# 2-methylcitrate synthase (prpC), Mycobacterium tuberculosis

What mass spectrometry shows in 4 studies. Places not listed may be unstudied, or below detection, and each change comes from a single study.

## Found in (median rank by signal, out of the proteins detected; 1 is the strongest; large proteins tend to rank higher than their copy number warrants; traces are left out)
* cultured cells — #1300 of 2500 (2 studies, 930 to 1700)

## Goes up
* DETA/NO (20 h) vs untreated — Mycobacterium tuberculosis H37Rv cultured in Middlebrook 7H9 broth — 4.8-fold (n=3)
* acid stress pH 4.5 vs pH 6.5 — cell lysate of Mycobacterium tuberculosis clinical isolate S169 cultures — 3.4-fold (n=3)